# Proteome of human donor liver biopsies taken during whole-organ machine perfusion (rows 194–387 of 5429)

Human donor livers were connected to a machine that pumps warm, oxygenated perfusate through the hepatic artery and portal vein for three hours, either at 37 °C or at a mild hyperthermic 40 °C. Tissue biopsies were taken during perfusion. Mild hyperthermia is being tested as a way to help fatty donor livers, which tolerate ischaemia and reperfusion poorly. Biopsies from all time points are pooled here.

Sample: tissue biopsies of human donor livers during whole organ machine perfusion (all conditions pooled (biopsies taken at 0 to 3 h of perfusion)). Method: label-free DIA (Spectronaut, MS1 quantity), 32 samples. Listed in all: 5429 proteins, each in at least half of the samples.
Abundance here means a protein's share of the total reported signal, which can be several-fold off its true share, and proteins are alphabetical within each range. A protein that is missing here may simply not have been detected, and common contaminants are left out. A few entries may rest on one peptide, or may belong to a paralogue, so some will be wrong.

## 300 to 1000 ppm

| Gene | Description |
| --- | --- |
| ABHD14B | Putative protein-lysine deacylase ABHD14B |
| ACAD10 | Acyl-CoA dehydrogenase family member 10 |
| ACADM | Medium-chain specific acyl-CoA dehydrogenase, mitochondrial |
| ACADVL | Very long-chain specific acyl-CoA dehydrogenase, mitochondrial |
| ACO2 | Aconitate hydratase, mitochondrial |
| ACOT1 | Acyl-coenzyme A thioesterase 1 |
| ACOT13 | Acyl-coenzyme A thioesterase 13 |
| ACSM2A | Acyl-coenzyme A synthetase ACSM2A, mitochondrial |
| ACTN1 | Alpha-actinin-1 |
| ACTR3 | Actin-related protein 3 |
| ACY1 | Aminoacylase-1 |
| AGL | Glycogen debranching enzyme |
| AIFM1 | Apoptosis-inducing factor 1, mitochondrial |
| AK2 | Adenylate kinase 2, mitochondrial |
| AKR1A1 | Aldo-keto reductase family 1 member A1 |
| AKR1C2 | Aldo-keto reductase family 1 member C2 |
| AKR1C3 | Aldo-keto reductase family 1 member C3 |
| AKR1C4 | Aldo-keto reductase family 1 member C4 |
| AKR7A3 | Aldo-keto reductase family 7 member A3 |
| ALAD | Delta-aminolevulinic acid dehydratase |
| ALDH1B1 | Aldehyde dehydrogenase X, mitochondrial |
| ALDH3A2 | Aldehyde dehydrogenase family 3 member A2 |
| ALDH5A1 | Succinate-semialdehyde dehydrogenase, mitochondrial |
| ANPEP | Aminopeptidase N |
| ANXA2 | Annexin A2 |
| ANXA4 | Annexin A4 |
| ANXA5 | Annexin A5 |
| APOE | Apolipoprotein E |
| ARCN1 | Coatomer subunit delta |
| ARF1 | ADP-ribosylation factor 1 |
| ASGR1 | Asialoglycoprotein receptor 1 |
| ATP5F1C | ATP synthase F(1) complex subunit gamma, mitochondrial |
| ATP5ME | ATP synthase F(0) complex subunit e, mitochondrial |
| ATP5MG | ATP synthase F(0) complex subunit g, mitochondrial |
| ATP5PB | ATP synthase peripheral stalk subunit b, mitochondrial |
| ATP5PO | ATP synthase peripheral stalk subunit OSCP, mitochondrial |
| BLVRB | Flavin reductase (NADPH) |
| BPHL | Serine hydrolase BPHL |
| C3 | Complement C3 |
| CA1 | Carbonic anhydrase 1 |
| CANX | Calnexin |
| CD81 | CD81 antigen |
| CES1P1 | Putative inactive carboxylesterase 4 |
| CES2 | Cocaine esterase |
| CLTC | Clathrin heavy chain 1 |
| CNN1 | Calponin-1 |
| COX6C | Cytochrome c oxidase subunit 6C |
| CPT2 | Carnitine O-palmitoyltransferase 2, mitochondrial |
| CRP | C-reactive protein |
| CRYL1 | Lambda-crystallin homolog |
| CTH | Cystathionine gamma-lyase |
| CTNNB1 | Catenin beta-1 |
| CTSZ | Cathepsin Z |
| CYB5R3 | NADH-cytochrome b5 reductase 3 |
| CYC1 | Cytochrome c1, heme protein, mitochondrial |
| CYP2A6 | Cytochrome P450 2A6 |
| CYP2C8 | Cytochrome P450 2C8 |
| CYP2E1 | Cytochrome P450 2E1 |
| CYP3A4 | Cytochrome P450 3A4 |
| CYP3A5 | Cytochrome P450 3A5 |
| CYP4A11 | Cytochrome P450 4A11 |
| DDOST | Dolichyl-diphosphooligosaccharide--protein glycosyltransferase 48 kDa subunit |
| DHRS4 | Dehydrogenase/reductase SDR family member 4 |
| DLD | Dihydrolipoyl dehydrogenase, mitochondrial |
| DLST | Dihydrolipoyllysine-residue succinyltransferase component of 2-oxoglutarate dehydrogenase complex, mitochondrial |
| DMGDH | Dimethylglycine dehydrogenase, mitochondrial |
| DPYS | Dihydropyrimidinase |
| ECH1 | Delta(3,5)-Delta(2,4)-dienoyl-CoA isomerase, mitochondrial |
| ECHDC2 | Enoyl-CoA hydratase domain-containing protein 2, mitochondrial |
| ECI2 | Enoyl-CoA delta isomerase 2 |
| EEF1D | Elongation factor 1-delta |
| EEF1G | Elongation factor 1-gamma |
| EIF4A1 | Eukaryotic initiation factor 4A-I |
| EIF4A2 | Eukaryotic initiation factor 4A-II |
| ETFDH | Electron transfer flavoprotein-ubiquinone oxidoreductase, mitochondrial |
| FGA | Fibrinogen alpha chain |
| FGB | Fibrinogen beta chain |
| FH | Fumarate hydratase, mitochondrial |
| FLNB | Filamin-B |
| G6PC1 | Glucose-6-phosphatase catalytic subunit 1 |
| GALK1 | Galactokinase |
| GAMT | Guanidinoacetate N-methyltransferase |
| GANAB | Neutral alpha-glucosidase AB |
| GBE1 | 1,4-alpha-glucan-branching enzyme |
| GDI1 | Rab GDP dissociation inhibitor alpha |
| GLDC | Glycine dehydrogenase (decarboxylating), mitochondrial |
| H1-4 | Histone H1.4 |
| HAAO | 3-hydroxyanthranilate 3,4-dioxygenase |
| HAGH | Hydroxyacylglutathione hydrolase, mitochondrial |
| HGD | Homogentisate 1,2-dioxygenase |
| HIBCH | 3-hydroxyisobutyryl-CoA hydrolase, mitochondrial |
| HMGCL | Hydroxymethylglutaryl-CoA lyase, mitochondrial |
| HNRNPA2B1 | Heterogeneous nuclear ribonucleoproteins A2/B1 |
| HNRNPU | Heterogeneous nuclear ribonucleoprotein U |
| HSD11B1 | 11-beta-hydroxysteroid dehydrogenase 1 |
| HSP90AA1 | Heat shock protein HSP 90-alpha |
| HSPA8 | Heat shock cognate 71 kDa protein |
| HSPA9 | Stress-70 protein, mitochondrial |
| HSPB1 | Heat shock protein beta-1 |
| IQGAP2 | Ras GTPase-activating-like protein IQGAP2 |
| ITGB1 | Integrin beta-1 |
| IVD | Isovaleryl-CoA dehydrogenase, mitochondrial |
| LMAN1 | Protein ERGIC-53 |
| LMAN2 | Vesicular integral-membrane protein VIP36 |
| MACF1 | Microtubule-actin cross-linking factor 1, isoforms 1/2/3/4/5 |
| MAOB | Amine oxidase [flavin-containing] B |
| MAT2A | S-adenosylmethionine synthase isoform type-2 |
| MDH1 | Malate dehydrogenase, cytoplasmic |
| MMUT | Methylmalonyl-CoA mutase, mitochondrial |
| MSN | Moesin |
| MT-ATP6 | ATP synthase F(0) complex subunit a |
| MTCH2 | Mitochondrial carrier homolog 2 |
| MYH14 | Myosin-14 |
| MYH9 | Myosin-9 |
| NADK2 | NAD kinase 2, mitochondrial |
| NIPSNAP1 | Protein NipSnap homolog 1 |
| NIT2 | Omega-amidase NIT2 |
| NNT | NAD(P) transhydrogenase, mitochondrial |
| PARK7 | Parkinson disease protein 7 |
| PBLD | Phenazine biosynthesis-like domain-containing protein |
| PCBP1 | Poly(rC)-binding protein 1 |
| PCBP2 | Poly(rC)-binding protein 2 |
| PCYOX1 | Prenylcysteine oxidase 1 |
| PECR | Peroxisomal trans-2-enoyl-CoA reductase |
| PGD | 6-phosphogluconate dehydrogenase, decarboxylating |
| PHB1 | Prohibitin 1 |
| PHGDH | D-3-phosphoglycerate dehydrogenase |
| PKLR | Pyruvate kinase PKLR |
| PKM | Pyruvate kinase PKM |
| PLCH1 | 1-phosphatidylinositol 4,5-bisphosphate phosphodiesterase eta-1 |
| PLEC | Plectin |
| PLS3 | Plastin-3 |
| POR | NADPH--cytochrome P450 reductase |
| PRDX5 | Peroxiredoxin-5, mitochondrial |
| PRXL2A | Peroxiredoxin-like 2A |
| PSAT1 | Phosphoserine aminotransferase |
| PSMA7 | Proteasome subunit alpha type-7 |
| PYGL | Glycogen phosphorylase, liver form |
| PYGM | Glycogen phosphorylase, muscle form |
| QDPR | Dihydropteridine reductase |
| RACK1 | Small ribosomal subunit protein RACK1 |
| RDX | Radixin |
| RPL10A | Large ribosomal subunit protein uL1 |
| RPL12 | Large ribosomal subunit protein uL11 |
| RPL14 | Large ribosomal subunit protein eL14 |
| RPL15 | Large ribosomal subunit protein eL15 |
| RPL18 | Large ribosomal subunit protein eL18 |
| RPL27 | Large ribosomal subunit protein eL27 |
| RPL3 | Large ribosomal subunit protein uL3 |
| RPL7 | Large ribosomal subunit protein uL30 |
| RPL7A | Large ribosomal subunit protein eL8 |
| RPL8 | Large ribosomal subunit protein uL2 |
| RPN2 | Dolichyl-diphosphooligosaccharide--protein glycosyltransferase subunit 2 |
| RPS10 | Small ribosomal subunit protein eS10 |
| RPS13 | Small ribosomal subunit protein uS15 |
| RPS15A | Small ribosomal subunit protein uS8 |
| RPS19 | Small ribosomal subunit protein eS19 |
| RPS2 | Small ribosomal subunit protein uS5 |
| RPS20 | Small ribosomal subunit protein uS10 |
| RPS25 | Small ribosomal subunit protein eS25 |
| RPS27A | Ubiquitin-ribosomal protein eS31 fusion protein |
| RPS3A | Small ribosomal subunit protein eS1 |
| RPS4X | Small ribosomal subunit protein eS4, X isoform |
| RPS7 | Small ribosomal subunit protein eS7 |
| RPS9 | Small ribosomal subunit protein uS4 |
| RPSA | Small ribosomal subunit protein uS2 |
| RRBP1 | Ribosome-binding protein 1 |
| SARDH | Sarcosine dehydrogenase, mitochondrial |
| SEC61A1 | Protein transport protein Sec61 subunit alpha isoform 1 |
| SF3A1 | Splicing factor 3A subunit 1 |
| SLC25A1 | Tricarboxylate transport protein, mitochondrial |
| SLC25A13 | Electrogenic aspartate/glutamate antiporter SLC25A13, mitochondrial |
| SLC25A4 | ADP/ATP translocase 1 |
| SLX4IP | Protein SLX4IP |
| SPRYD4 | SPRY domain-containing protein 4 |
| SPTAN1 | Spectrin alpha chain, non-erythrocytic 1 |
| SULT1A3/SULT1A4 | Sulfotransferase 1A3 |
| TALDO1 | Transaldolase |
| TECR | Very-long-chain enoyl-CoA reductase |
| TKT | Transketolase |
| TMED10 | Transmembrane emp24 domain-containing protein 10 |
| TPP1 | Tripeptidyl-peptidase 1 |
| TPR | Nucleoprotein TPR |
| TUBB | Tubulin beta chain |
| TUFM | Elongation factor Tu, mitochondrial |
| UGT2B15 | UDP-glucuronosyltransferase 2B15 |
| UPB1 | Beta-ureidopropionase |
| UQCR10 | Cytochrome b-c1 complex subunit 9 |
| UQCRC1 | Cytochrome b-c1 complex subunit 1, mitochondrial |
| VCP | Transitional endoplasmic reticulum ATPase |
| VDAC2 | Non-selective voltage-gated ion channel VDAC2 |
| YWHAB | 14-3-3 protein beta/alpha |
| YWHAE | 14-3-3 protein epsilon |
| YWHAG | 14-3-3 protein gamma |